Arabidopsis thaliana Chaperone protein ClpC2, chloroplastic (CLPC2) [Q9SXJ7]

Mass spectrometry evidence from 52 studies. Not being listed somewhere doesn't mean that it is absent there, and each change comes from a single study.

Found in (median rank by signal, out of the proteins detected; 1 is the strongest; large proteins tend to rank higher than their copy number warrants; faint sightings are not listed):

* seedling (Arabidopsis thaliana with Actinacidiphila cocklensis): #61 of 2400 (1 study)
* seedling (Arabidopsis thaliana with Actinacidiphila bryophytorum): #71 of 2400 (1 study)
* rosette: #340 of 3100 (4 studies, 95 to 1300)
* cultured cells: #420 of 3500 (3 studies, 140 to 1300)
* root: #670 of 6600 (5 studies, 360 to 2000)
* cell suspension culture: #750 of 4800 (1 study)
* seedling: #760 of 3900 (18 studies, middle half 240 to 1100)
* shoot: #920 of 4400 (5 studies, 99 to 1100)
* mature pollen: #900 of 3700 (1 study)
* whole plant: #1600 of 4500 (4 studies, 970 to 2300)
* embryo: #1000 of 1900 (1 study)
* leaf: #1400 of 3000 (7 studies, 560 to 2500)
* leaf epidermis (Arabidopsis thaliana with Fusarium graminearum): #2300 of 3600 (1 study)
* leaf epidermis: #2500 of 3700 (1 study)
* seed: #4200 of 7800 (1 study)

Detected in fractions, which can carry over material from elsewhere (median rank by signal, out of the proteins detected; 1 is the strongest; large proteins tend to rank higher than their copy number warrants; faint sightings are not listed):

* cell suspension culture, soluble fraction: #420 of 6000 (1 study)
* root, plasma membrane: #630 of 4800 (1 study)
* leaf, soluble fraction: #430 of 2000 (2 studies, 170 to 700)
* cultured cells, clathrin-coated vesicles: #630 of 3400 (1 study)

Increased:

* seeds of Arabidopsis thaliana accession Col-0 | imbibed (48 h) vs after-ripened seeds, monosomal fraction | 5.6-fold (n=3)
* seeds of Arabidopsis thaliana accession Col-0 | imbibed (48 h) vs freshly harvested seeds, polysomal fraction | 9.3-fold (n=3)
* seedlings of Arabidopsis thaliana Col-0 | clpc1 mutant vs wild type | 3.5-fold (n=3)
* seedlings of Arabidopsis thaliana Col-0 | gun1-101 clpc1 double mutant (20 days) vs wild type (11 days) | 4.6-fold (n=3)
* whole seedlings of Arabidopsis thaliana Col-0 grown 3 days in the dark | 24 h white light vs 0 h (etiolated) | 2.6-fold (n=3)
* whole seedlings of Arabidopsis thaliana Col-0 grown 3 days in the dark | 48 h white light vs 0 h (etiolated) | 4-fold (n=3)
* whole seedlings of Arabidopsis thaliana Col-0 grown 3 days in the dark | 72 h white light vs 0 h (etiolated) | 3.6-fold (n=3)
* whole seedlings of Arabidopsis thaliana Col-0 grown 3 days in the dark | 96 h white light vs 0 h (etiolated) | 3.8-fold (n=3)
* shoots of Arabidopsis thaliana seedlings | 48 h phosphate resupply vs continued phosphate starvation | 2-fold (n=4)

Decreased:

* seeds of Arabidopsis thaliana accession Cvi-0 vs seeds of Arabidopsis thaliana accession Col-0 | Cvi-0 vs Col-0, imbibed seeds, monosomal fraction | 3.2-fold (n=3)
* seeds of Arabidopsis thaliana accession Cvi-0 vs seeds of Arabidopsis thaliana accession Col-0 | Cvi-0 vs Col-0, imbibed seeds, polysomal fraction | 3.7-fold (n=3)
* seedlings of Arabidopsis thaliana Col-0 | 150 mM NaCl for 2 days vs untreated, in Col-0 | 1.7-fold (n=3)
* 6-day-old Arabidopsis thaliana Col-0 seedlings | lincomycin vs untreated, in Col-0 | 1.6-fold (n=3)
* whole Arabidopsis thaliana plants | var1-1 mutant vs wild type, under cold stress at 12 °C | 1.6-fold (n=3)
* Arabidopsis thaliana Col-0 plants | carbon starvation vs control with carbon | 2.2-fold (n=4)
* Arabidopsis thaliana Col-0 plants | nitrogen starvation vs control with nitrogen | 1.8-fold (n=4)
* Arabidopsis thaliana plants | carbon starvation vs control with carbon, in atg5 knockout | 2.2-fold (n=4)
* Arabidopsis thaliana plants | nitrogen starvation vs control with nitrogen, in atg5 knockout | 1.9-fold (n=4); this study has 4 more such comparisons

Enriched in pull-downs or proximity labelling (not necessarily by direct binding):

* anti-GFP pull-downs from three-week-old Arabidopsis thaliana plants | SWP73A-YFP pull-down vs YFP-only control | 3.2-fold (n=6)
* anti-GFP pull-downs from three-week-old Arabidopsis thaliana plants | SWP73B-YFP pull-down vs YFP-only control | 2.8-fold (n=6)
* streptavidin pull-downs from biotin-treated Arabidopsis thaliana seedlings expressing TurboID fusions | ACINUS ΔRSB-TurboID pull-down vs YFP-TurboID control | 2.4-fold (n=3)